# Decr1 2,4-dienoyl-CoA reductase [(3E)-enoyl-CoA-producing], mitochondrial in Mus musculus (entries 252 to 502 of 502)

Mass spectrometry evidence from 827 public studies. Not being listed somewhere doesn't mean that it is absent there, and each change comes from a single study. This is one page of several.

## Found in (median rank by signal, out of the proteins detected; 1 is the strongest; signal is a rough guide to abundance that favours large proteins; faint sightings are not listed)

- γδT17 cells  no. 2000 of 6100 (1 study)
- Th17 cells  no. 1400 of 3100 (1 study)
- bone marrow-derived macrophages (Mus musculus with Mycobacterium avium)  no. 1200 of 2100 (1 study)
- head  no. 2000 of 5800 (1 study)
- cerebrospinal fluid  no. 1100 of 1800 (1 study)
- immortalized bone marrow-derived macrophages  no. 1500 of 3200 (2 studies, 1400 to 1700)
- osteoclasts  no. 1600 of 3400 (1 study)
- mixed forebrain culture  no. 1600 of 3300 (1 study)
- spleen T cells  no. 1600 of 3300 (1 study)
- pancreatic ductal adenocarcinoma xenograft (Homo sapiens with Mus musculus)  no. 1500 of 2800 (1 study)
- CD8+ T cells  no. 2300 of 6700 (12 studies, middle half 2000 to 2600)
- medial prefrontal cortex  no. 1400 of 2400 (1 study)
- tail tendon  no. 1400 of 2300 (1 study)
- J774A.1 cells  no. 2200 of 5900 (1 study)
- ventral tegmental area  no. 1600 of 3200 (1 study)
- KP-1 cells  no. 1800 of 3600 (1 study)
- AML cells  no. 2200 of 5600 (1 study)
- blood myeloid cells  no. 2300 of 6000 (1 study)
- late 2-cell embryo  no. 2200 of 5200 (2 studies, 1400 to 3000)
- MII oocytes  no. 2200 of 5200 (2 studies, 1300 to 3200)
- oocytes and preimplantation embryos  no. 1600 of 2600 (1 study)
- cortical neurons  no. 2400 of 5800 (6 studies, 580 to 4400)
- CLU177 cells  no. 2000 of 4100 (1 study)
- forebrain excitatory neurons  no. 2200 of 4700 (1 study)
- Hoxb8-derived neutrophils  no. 2000 of 3900 (1 study)
- blastocyst  no. 2300 of 5200 (2 studies, 1400 to 3300)
- late 1-cell embryo  no. 2400 of 5200 (2 studies, 1500 to 3300)
- hippocampal CA pyramidal cell layer  no. 2000 of 3800 (1 study)
- prefrontal cortex  no. 2600 of 5600 (4 studies, 1900 to 3100)
- MPC3 cells  no. 1700 of 2500 (1 study)
- bone marrow monocytes  no. 2200 of 4100 (1 study)
- embryonic stem cells  no. 2600 of 5300 (17 studies, middle half 2000 to 3100)
- N9 microglia  no. 2800 of 6300 (1 study)
- cytotoxic T cells  no. 2900 of 6600 (5 studies, 2000 to 3200)
- dentate gyrus granule cell layer  no. 2200 of 3700 (1 study)
- cortico-hippocampal neurons  no. 2200 of 3800 (1 study)
- KPK cells  no. 2200 of 3700 (1 study)
- Pfa1 cells  no. 2400 of 4100 (1 study)
- spermatogonia  no. 2900 of 5900 (2 studies, 2800 to 2900)
- round spermatids  no. 2900 of 6100 (2 studies, 2800 to 3000)
- pancreatic cancer organoids  no. 2700 of 5100 (1 study)
- B16-F10 cells  no. 3200 of 7400 (1 study)
- naive CD8+ T cells  no. 2600 of 4700 (2 studies, 2200 to 2900)
- activated CD4+ T cells  no. 2600 of 4800 (1 study)
- naive CD4+ T cells  no. 2300 of 3500 (2 studies, 2000 to 2600)
- T-cell blasts  no. 2600 of 4100 (1 study)
- gastruloids  no. 2900 of 5000 (1 study)
- cortical neurons (Mus musculus with West Nile virus)  no. 2800 of 4800 (1 study)
- embryo  no. 3000 of 5400 (2 studies, 2800 to 3200)
- oocytes  no. 2600 of 3800 (2 studies, 2500 to 2600)
- bone marrow pro/pre-B cells  no. 2800 of 4200 (1 study)
- ML-1 cells  no. 3600 of 7000 (1 study)
- Th2 cells  no. 3800 of 7200 (2 studies, 3200 to 4300)
- IMG microglial cells  no. 4100 of 7700 (2 studies, 3500 to 4600)
- small cell lung cancer cells  no. 3600 of 5700 (1 study)
- hippocampal graft (Homo sapiens with Mus musculus)  no. 4500 of 7600 (1 study)
- E0771 cells  no. 4100 of 6000 (1 study)
- primary neurons  no. 5200 of 9200 (1 study)

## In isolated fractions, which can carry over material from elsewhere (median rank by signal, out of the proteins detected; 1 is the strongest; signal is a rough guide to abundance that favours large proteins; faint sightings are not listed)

- heart left ventricle, soluble fraction  no. 40 of 3800 (1 study)
- brown adipocytes, mitochondria  no. 53 of 3200 (1 study)
- liver, nuclear extract  no. 84 of 6500 (1 study)
- brown adipose tissue, mitochondria  no. 46 of 1100 (7 studies, 35 to 62)
- kidney, nuclear extract  no. 140 of 7200 (1 study)
- primary hepatocytes, insoluble fraction  no. 81 of 2200 (1 study)
- heart, membranes  no. 110 of 3800 (2 studies, 61 to 160)
- liver, mitochondria  no. 68 of 1500 (8 studies, middle half 58 to 92)
- liver, cytoplasm  no. 160 of 6600 (1 study)
- heart, mitochondria  no. 58 of 890 (15 studies, middle half 53 to 84)
- liver, membranes  no. 120 of 3500 (1 study)
- kidney tubular epithelial cells, mitochondria  no. 80 of 1400 (1 study)
- liver, extracellular vesicles  no. 80 of 1400 (1 study)
- kidney, mitochondria  no. 92 of 1100 (2 studies, 83 to 100)
- gonadal white adipocytes, culture medium  no. 240 of 6900 (1 study)
- kidney, extracted fraction  no. 140 of 2300 (1 study)
- brain endothelial cells, extracellular vesicles  no. 240 of 4900 (1 study)
- skeletal muscle, mitochondria  no. 110 of 800 (2 studies, 97 to 120)
- gastrocnemius muscle, soluble fraction  no. 250 of 4300 (1 study)
- lung, nuclear extract  no. 350 of 7400 (1 study)
- heart, decellularized extracellular matrix  no. 230 of 2600 (1 study)
- intestinal organoids, mitochondria  no. 240 of 2700 (1 study)
- skeletal muscle, soluble fraction  no. 280 of 3100 (1 study)
- liver, extracellular matrix  no. 280 of 2800 (1 study)
- liver, nucleus  no. 310 of 2800 (1 study)
- brain microvessels, microvascular fragments  no. 580 of 9100 (1 study)
- liver, pericentric heterochromatin  no. 320 of 2100 (1 study)
- skeletal muscle, insoluble fraction  no. 300 of 1800 (1 study)
- lung, soluble fraction  no. 330 of 1900 (1 study)
- skeletal muscle, myofibrillar fraction  no. 250 of 1100 (1 study)
- heart, integral membranes  no. 250 of 1100 (1 study)
- bone marrow, membranes  no. 720 of 8500 (1 study)
- mesothelial cells, membranes  no. 600 of 6000 (1 study)
- B16-F10 cells, protein aggregates  no. 310 of 1400 (1 study)
- striatum, synaptosomes  no. 760 of 7800 (1 study)
- urinary bladder, integral membranes  no. 420 of 1800 (1 study)
- hepatic stellate cells, membranes  no. 630 of 3900 (1 study)
- liver, post-nuclear supernatant  no. 630 of 3800 (1 study)
- brain, mitochondria  no. 500 of 2400 (3 studies, 480 to 530)
- small intestinal epithelial cells, membranes  no. 840 of 6400 (1 study)
- C2C12 cells, cytoplasm  no. 880 of 6900 (1 study)
- lung, insoluble fraction  no. 470 of 2000 (1 study)
- hippocampus, synaptosomes  no. 790 of 5000 (3 studies, 670 to 1200)
- embryonic fibroblasts, membranes  no. 710 of 3700 (1 study)
- cerebral cortex, synaptic fraction  no. 490 of 1700 (1 study)
- retina, membranes  no. 780 of 4200 (1 study)
- hippocampus, P2 membrane fraction  no. 680 of 2900 (1 study)
- pancreas, soluble fraction  no. 880 of 4000 (1 study)
- brain, membranes  no. 960 of 4000 (2 studies, 690 to 1200)
- frontal cortex, synaptosomes  no. 840 of 3000 (1 study)
- cerebral cortex, synaptosomes  no. 1300 of 6400 (2 studies, 1200 to 1400)
- inferior colliculus, synaptosome-enriched P2 fraction  no. 1200 of 4700 (1 study)
- cerebral cortex, synaptoneurosomes  no. 1700 of 8600 (1 study)
- brain, synaptoneurosomes  no. 1200 of 4300 (1 study)
- pluripotent stem cells, chromatin  no. 1600 of 5600 (1 study)

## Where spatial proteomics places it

- mitochondrion  cortical neurons, liver, E14TG2a cells

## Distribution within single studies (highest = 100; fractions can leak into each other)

- brown adipose tissue mitochondria 100, heart mitochondria 67, liver mitochondria 37, kidney mitochondria 30
- left ventricle 100, right ventricle 94, left atrium 37, right atrium 35
- podocytes 100, mesangial cells 80, glomerular endothelial cells 42
- heart 100, liver 62, kidney 55, lung 38, down to spleen 21
- liver 100, kidney 93, brain 25
- kidney 100, lung 24, spleen 3, thymus 1
- liver nucleus 100, liver pericentric heterochromatin 94, brain pericentric heterochromatin 4, brain nucleus 4
- microglia 100, cultured microglia 73
- kidney 100, liver 94, brain 18
- heart 100, gonadal adipose tissue 31, skeletal muscle 27, subcutaneous white adipose tissue 26, down to bone marrow 4
- sciatic nerve 100, dorsal spinal cord 70, dorsal root ganglion 58, paw skin 35
- fractions of neural stem cells: nucleus 100, whole 38, cytosol 27
- fractions of 4T1 cells: 2800 g pellet 100, blebbisomes 81, motile vesicles 74, large extracellular vesicles 15, down to small extracellular vesicles 5

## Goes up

- 50 uM H2O2 for 12 h vs untreated — mouse 661W photoreceptor-derived cells — 1.4× (n=3)
- quizartinib (24 h) vs untreated — mouse Ba/F3 cells expressing FLT3-ITD with the insertion in the juxtamembrane domain — 1.9× (n=4)
- quizartinib (24 h) vs untreated — mouse Ba/F3 cells expressing FLT3-ITD with the insertion in the tyrosine kinase domain — 1.7× (n=4)
- mTOR inhibitor (5 days) vs normal E4.5 — single pre-implantation mouse embryos — 2.2× (n=4)
- CPT1 inhibitor vs none, both under mTOR inhibitor for 5 days — single pre-implantation mouse embryos — 1.6× (n=4)
- 4 weeks vs 1 week of age — brain of C57BL/6J mice — 1.7× (n=9)
- 12 weeks high-fat diet vs chow diet, in wild type — brown adipose tissue of mice — 1.4× (n=4)
- Zbed6 knockout vs wild type — C2C12 mouse myoblast cells — 1.5×
- CYLD-deficient vs wild-type, day 3 of reprogramming — mouse embryonic fibroblasts and early iPSC colonies during reprogramming with Yamanaka factors — 1.7× (n=3)
- serum/LIF steady state vs 2iL ground state — mouse E14Tg2a embryonic stem cells — 2.1× (n=3)
- XO vs XX wild type — female 1.8 XX mouse embryonic stem cells — 2.1× (n=6)
- Klhl13 and Dusp9 heterozygous deletion vs XX wild type — female 1.8 XX mouse embryonic stem cells — 2× (n=6)
- 50 nM rapamycin (40 h) vs DMSO in control cells — mouse EPP2 pancreatic cancer cells with doxycycline-induced Cas9 — 1.6× (n=5)
- 50 nM rapamycin (40 h) vs DMSO in Ctu1 knockout cells — mouse EPP2 pancreatic cancer cells with doxycycline-induced Cas9 — 1.7× (n=5)
- COX10 knockout vs wild type — gastrocnemius muscle of adult male mice — 1.6× (n=3)
- 120 h vs 0 h — mouse embryonic stem cell-derived gastruloids — 1.9× (n=3)
- 72 h vs 0 h — mouse embryonic stem cell-derived gastruloids — 2.1× (n=3)
- 96 h vs 0 h — mouse embryonic stem cell-derived gastruloids — 2.5× (n=3)
- differentiated enterocyte-like state (Wnt inhibition with IWP-2) vs crypt-like state (Wnt stimulation with CHIR99021) — mini-gut organoids grown from mouse Lgr5+ intestinal stem cells in Matrigel — 3.3× (n=3)
- differentiated (Wnt inhibition, IWP-2) vs crypt-like (Wnt stimulation, CHIR99021) — mini-gut organoids grown in Matrigel from mouse Lgr5+ intestinal stem cells — 3.3× (n=3)
- 4 weeks vs 1 week of age — kidney of C57BL/6J mice — 2.9× (n=10)
- Slc33a1 knockout with empty vector vs Slc33a1 cDNA add-back — Slc33a1 knockout KPK mouse lung cancer cells — 1.3× (n=3)
- IMT vs vehicle, both on a chow diet — liver tissue of adult male C57BL/6N mice on a chow diet — 1.7× (n=3)
- IMT vs vehicle, both on a high-fat diet — liver tissue of adult male C57BL/6N mice on a high-fat diet — 2.1× (n=3)
- IMT vs vehicle, both on a chow diet — ultrapure mitochondria isolated from liver of adult male C57BL/6N mice on a chow diet — 1.6× (n=3)
- lanifibranor (30 mg/kg, 21 days) vs vehicle — liver of female Lal-/- (lysosomal acid lipase-deficient) mice — 2.4× (n=4)
- lorlatinib vs DMSO — mouse lung tumor-derived cells expressing Eml4-Alk variant 1 — 2.4× (n=4)
- IL-4 vs untreated — cultured primary mouse mast cells — 1.6× (n=4)
- IgE and IL-4 vs untreated — cultured primary mouse mast cells — 2.2× (n=4)
- IL-4 and IL-33 vs untreated — cultured primary mouse mast cells — 2.2× (n=4)
- IgE, IL-4 and IL-33 vs untreated — cultured primary mouse mast cells — 3.1× (n=4)
- 4F mini-oocytes (day 21) vs in vivo fully grown oocytes — oocyte-like cells (mini-oocytes) induced in culture from mouse embryonic stem cells vs fully grown oocytes collected from ovaries of mice — 5.6× (n=3)
- 8F mini-oocytes (day 21) vs in vivo fully grown oocytes — oocyte-like cells (mini-oocytes) induced in culture from mouse embryonic stem cells vs fully grown oocytes collected from ovaries of mice — 7.7× (n=3)
- postnatal day 5 vs day 2 — oocytes isolated from mouse ovaries — 1.7× (n=6)
- 24 h 2D culture of primary hepatocytes vs whole liver — primary hepatocytes isolated from liver of adult male C57BL/6NTac mice and 2D-cultured vs liver of adult male C57BL/6NTac mice — 2.6× (n=8)
- activated (CD11a-positive) vs control (CD11a-negative) CD4+ T cells, in wild-type mice — flow-sorted splenic CD4+ T cells from Plasmodium chabaudi-infected mice at day 6 of infection — 1.9× (n=3)
- glutamatergic neuron-specific Fbxo7 knockout vs wild type — synaptic membrane fraction from striatum of mice — 1.6× (n=3)
- high-fat diet vs control diet — subcutaneous white adipose tissue of adult male C57BL/6 mice — 1.8× (n=6)
- cold (5 °C) vs thermoneutral (30 °C), 3 weeks — subcutaneous white adipose tissue of male C57BL/6J mice — 4.4× (n=5)
- human aromatase overexpression (AROM+) vs wild type — testis of 11-month-old male mice — 2.1× (n=3)
- 5% protein vs 20% protein diet, both high-carbohydrate, wild type — white adipose tissue of mice — 2× (n=4)

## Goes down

- Lactobacillus reuteri lysate vs untreated, day 8 of differentiation — 3T3-L1 adipocytes differentiated in culture — 2× (n=4)
- Cmtr1 conditional knockout vs control — naive CD4 T cells from mouse lymph nodes, FACS sorted and activated for 20 h on plate-bound anti-CD3 and anti-CD28 — 1.3× (n=4)
- activated vs naive — primary B cells from mouse lymph nodes — 1.6× (n=3)
- LPS and IL-4 (24 h) vs naive — CD19+ B cells sorted from lymph nodes of adult C57BL/6 mice — 1.5× (n=3)
- anti-CD40 + IL-4 (40 h) vs naive — B cells purified from lymph nodes of adult C57BL/6 mice — 1.7× (n=3)
- anti-IgM + IL-4 (40 h) vs naive — B cells purified from lymph nodes of adult C57BL/6 mice — 1.7× (n=3)
- Compound 27 Elovl1 inhibitor (5 days) vs vehicle — cytoplasmic fraction of bone marrow cells from INR leukemic mice co-cultured with bone marrow endothelial cells — 1.6× (n=3)
- CD3/CD28 stimulation for 48 h vs not stimulated, Foxk1 knockout — CD8+ T cells from wild-type mice — 1.7× (n=4)
- DSS colitis day 10 vs healthy — decellularized extracellular matrix of colon from mice — 2.6× (n=5)
- epithelial Dhps deletion vs floxed control, both infected with Citrobacter rodentium — isolated colonic epithelial cells of mice — 1.5× (n=3)
- wild-type C. rodentium-attached cells (6 dpi) vs uninfected — EpCAM+ colonic epithelial cells sorted from distal colon of C57BL/6 mice — 1.7× (n=3)
- CRM12 C. rodentium-attached cells (6 dpi) vs uninfected — EpCAM+ colonic epithelial cells sorted from distal colon of C57BL/6 mice — 1.6× (n=3)
- 24 h of epiblast-like cell induction vs untreated — mouse embryonic stem cells (E14TG2a) differentiated towards epiblast-like cells — 1.7× (n=4)
- 48 h of epiblast-like cell induction vs untreated — mouse embryonic stem cells (E14TG2a) differentiated towards epiblast-like cells — 3.9× (n=4)
- 72 h of epiblast-like cell induction vs untreated — mouse embryonic stem cells (E14TG2a) differentiated towards epiblast-like cells — 2× (n=4)
- epiblast-like stem cells (72 h) vs 2iL ground state — mouse E14Tg2a embryonic stem cells — 1.6× (n=3)
- 2iL to serum/LIF for 1 day vs 2iL — mouse E14Tg2a embryonic stem cells — 2.7× (n=3)
- 2iL to serum/LIF for 3 days vs 2iL — mouse E14Tg2a embryonic stem cells — 3.1× (n=3)
- epiblast-like cells (48 h differentiation) vs naive embryonic stem cells, both wild type — epiblast-like cells differentiated for 48 h from mouse J1 embryonic stem cells vs naive mouse J1 embryonic stem cells cultured in 2i/LIF — 1.9× (n=3)
- 8 weeks high-fat diet vs 8 weeks regular chow — epididymal visceral white adipose tissue of mice — 2× (n=5)
- 4 weeks high-fat diet then 4 weeks chow vs 8 weeks regular chow — epididymal visceral white adipose tissue of mice — 2.2× (n=5)
- 48 h vs 0 h — mouse embryonic stem cell-derived gastruloids — 2.3× (n=3)
- medium from Atg7 knockout adipocytes vs medium from wild type adipocytes, both on high-fat diet — medium conditioned for 24 h by gonadal white adipose tissue adipocytes from high-fat-diet-fed mice — 2× (n=4)
- Bud23 knockout (Mck-Cre) vs Cre-negative littermate control — hearts of 26-day-old Bud23 fl/fl mice — 1.8× (n=3)
- heterozygous Chchd10 mutant knock-in vs wild type — heart tissue of mice — 2.1× (n=4)
- Rbm20-R636Q homozygous (DCM) vs wild type, both given PBS — hearts of mice — 1.4× (n=4)
- Taz knockout vs wild type, both on regular chow — heart of mice fed regular chow or nicotinamide riboside chow — 5.4× (n=6)
- Rbm20 P635L knock-in vs wild type — NP-40 soluble fraction of left ventricles of 14-17 week old mice — 1.3× (n=6)
- Rbm20 R636Q knock-in vs wild type — NP-40 soluble fraction of left ventricles of 14-17 week old mice — 1.6× (n=6)
- Pam3CSK4 (100 ng/mL, 6 h) vs untreated — immortalized bone-marrow-derived macrophages from mice — quantified only in Untreated (n=3)
- Pam3CSK4 priming then transfected lipid IVa vs untreated — immortalized bone-marrow-derived macrophages from mice — quantified only in Untreated (n=3)
- high-fat diet-induced obesity vs chow-fed control — inguinal white adipose tissue of adult male C57BL/6J mice — 1.7× (n=5)
- wild-type Citrobacter rodentium infection vs uninfected — intestinal epithelial cells isolated from the colon of mice — 1.4× (n=2)
- unilateral ureteral obstruction vs sham operation — kidney of adult mice — 3.6× (n=5)
- postnatal day 30 vs postnatal day 1, wild type — whole lenses of postnatal day 30 C57BL/6J mice vs whole lenses of postnatal day 1 C57BL/6J mice — 1.6× (n=3)
- Apc/Smad4 intestinal cancer cachexia vs wild-type littermates, females — liver of C57BL/6N-background mice — 1.5× (n=2)
- Apc/Smad4 intestinal cancer cachexia vs wild-type littermates, males — liver of C57BL/6N-background mice — 1.6× (n=2)
- SEKI melanoma xenograft cachexia vs tumour-free controls, females — liver of BALB/c nude mice — 1.6× (n=2)
- SEKI melanoma xenograft cachexia vs tumour-free controls, males — liver of BALB/c nude mice — 1.4× (n=2)
- MC38 liver metastases vs intact liver — decellularized and ECM-enriched liver of C57BL/6 mice — 3.3× (n=4)
- MYC-driven hepatocellular carcinoma (MYC on) vs normal liver (MYC off) — liver of LAP-tTA/tetO-MYC mice — 7.3× (n=9)
- hepatocyte Tsc1 knockout vs wild type — livers of adult female mice after 24 h fasting — 1.5× (n=4)
- hepatocyte Tsc1 knockout with RagA GTP vs wild type — livers of adult female mice after 24 h fasting — 2.3× (n=4)
- hepatocyte-specific Atg7 knockout vs control — cytoplasmic fraction of livers from 3-month-old C57BL/6 mice — 1.6×
- E15.5 vs E14 — neocortex lysate of CD-1 mice — 3.2× (n=3)
- postnatal day 10 vs day 5 — oocytes isolated from mouse ovaries — 2× (n=6)
- postnatal day 15 vs day 10 — oocytes isolated from mouse ovaries — 2× (n=6)
- Pkp2 conditional knockout vs control — right ventricle of mice — 1.5× (n=5)

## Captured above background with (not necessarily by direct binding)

- NET RNA probe pull-down vs FLUC RNA probe pull-down — lysates of differentiated mouse CAD cells — 2.8× (n=4)
- GST-Zfp697 pull-down vs GST alone — GST pull-downs from nuclear extracts of livers of adult male C57BL/6N mice — 100× (n=3)
- RACK2 pull-down vs beads without RACK2 — pull-downs with avidin beads from mouse liver lysate — 57× (n=2)
- RACK2 pull-down vs beads without RACK2, both with 10 uM KIKIC peptide — pull-downs with avidin beads from mouse liver lysate — 2.8× (n=2)

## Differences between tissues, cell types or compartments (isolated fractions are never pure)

- MoVes vs small EVs — extracellular vesicles from mouse 4T1 breast cancer cells — 18× higher (n=3)
- MoVes vs large EVs — extracellular vesicles from mouse 4T1 breast cancer cells — 4.1× higher (n=3)
- abscess interface vs cortex, 10 days post infection — Mus musculus — 10× lower (n=2)
- brain capillary fraction vs whole brain lysate — Mus musculus — 2.9× higher (n=4)
- isolated brain endothelial cells vs full brain tissue — Mus musculus — 3.2× higher (n=4)
- cerebellum vs hippocampus, males — Mus musculus synaptic membranes — 2.7× higher (n=4)
- GFP-positive interneurons vs GFP-negative cells, both from sham mice — Mus musculus — 2.5× lower (n=6)
- GFP-positive interneurons vs GFP-negative cells, both sham — Mus musculus — 3.5× lower (n=6)
- heart vs skeletal muscle mitochondria, fed — Mus musculus mitochondria — 2.1× higher (n=5)
- heart vs skeletal muscle — Mus musculus — 3× higher (n=4)
- kidney vs brain — Mus musculus — 3.7× higher (n=2)
- kidney vs brain — Mus musculus — 5.5× higher (n=2)
- kidney vs liver, ZT4 — Mus musculus nuclear extract — 1.7× lower (n=3)
- abscess vs cortex, 4 days post infection — Mus musculus — 6.3× lower (n=3)
- abscess vs cortex, 10 days post infection — Mus musculus — 7.6× lower (n=2)
- left atrium vs left ventricle — heart tissue of mice — 2.6× lower (n=3)
- liver vs heart — Mus musculus mitochondria — 1.7× lower (n=5)
- liver vs brain — Mus musculus — 4.1× higher (n=2)
- liver vs brain — Mus musculus — 5.2× higher (n=2)
- lung vs kidney — Mus musculus — 4.6× lower (n=3)
- lung vs liver, ZT7 — Mus musculus nuclear extract — 3.7× lower (n=3)
- lung vs liver, ZT10 — Mus musculus nuclear extract — 5.8× lower (n=3)
- mesangial cells vs endothelial cells — Mus musculus — 2× higher (n=5)
- nucleus vs whole cell input — mouse neural stem cells — 2.7× higher (n=4)
- nucleus vs cytosol — mouse neural stem cells — 3.7× higher (n=4)
- sorted mast cells vs total peritoneal exudate cells — Mus musculus — 4.4× higher (n=6)
- podocytes vs endothelial cells — Mus musculus — 2.4× higher (n=5)
- right atrium vs right ventricle — heart tissue of mice — 2.7× lower (n=3)
- epithelial cell-enriched fraction vs whole jejunum tissue — Mus musculus — 1.9× higher (n=9)
- tendon vs muscle-tendon junction — soleus muscle of mice, dissected into parts — 1.8× lower (n=4)
- thymus vs spleen — Mus musculus — 3.6× lower (n=3)